Mus musculus Q9D454 Uncharacterized protein CXorf49 homolog

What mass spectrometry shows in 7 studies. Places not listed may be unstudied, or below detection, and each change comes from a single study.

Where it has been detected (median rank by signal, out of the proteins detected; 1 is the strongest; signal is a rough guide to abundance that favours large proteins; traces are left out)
* round spermatids [rank 1200 of 6100 (2 studies, 1000 to 1300)]
* testis [rank 1800 of 5500 (2 studies, 1100 to 2500)]
* spermatocytes [rank 4600 of 7000 (1 study)]

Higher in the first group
* 4 weeks vs 1 week of age — brain of C57BL/6J mice — 2.5× (n=9)
* cycloheximide (9 h) vs untreated (9 h) — cultured early preimplantation embryos of mice — 2.2× (n=2)

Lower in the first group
* early pachytene vs zygotene spermatocytes — sorted male germ cells from mouse testis — 2.6× (n=3)
* NHWD870 (4 mg/kg, 3 weeks) vs untreated — testis of six-week-old male C57 mice — 1.3× (n=3)